## CUL1, Cullin-1 in Oryza sativa

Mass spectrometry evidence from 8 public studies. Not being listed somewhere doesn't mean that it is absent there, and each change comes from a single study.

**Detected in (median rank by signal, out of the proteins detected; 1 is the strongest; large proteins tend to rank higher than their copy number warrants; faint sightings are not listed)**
  leaf | no. 1200 of 6200 (5 studies, 1000 to 5000)
  seedling | no. 1200 of 4200 (1 study)
  anther | no. 1000 of 1700 (1 study)
  seed | no. 2000 of 6000 (1 study)
  leaf (Oryza sativa with Magnaporthe oryzae) | no. 1500 of 2300 (1 study)
  shoot (Oryza sativa with Rhizoctonia solani) | no. 2300 of 4300 (1 study)
  shoot | no. 2400 of 4300 (1 study)

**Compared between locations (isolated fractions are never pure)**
  seed vs leaf [Oryza sativa]: 1.7× higher (n=3)